**Keratocan (KERA) in Sus scrofa**

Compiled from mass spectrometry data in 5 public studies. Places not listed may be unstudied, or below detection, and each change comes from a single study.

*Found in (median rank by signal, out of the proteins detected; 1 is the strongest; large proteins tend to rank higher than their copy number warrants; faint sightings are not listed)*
- fermented sausage (Sus scrofa with Lactococcus lactis) | no. 740 of 1900 (1 study)
- vocal fold | no. 930 of 1600 (1 study)
- skeletal muscle | no. 1600 of 3000 (1 study)
- breast | no. 1400 of 2200 (1 study)

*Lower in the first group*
- longissimus dorsi muscle of large-body Lijiang pigs | 6 months vs 0 months old, large-body Lijiang pigs | 9.3× (n=3)
- longissimus dorsi muscle of small-body Lijiang pigs | 6 months vs 0 months old, small-body Lijiang pigs | 48× (n=3)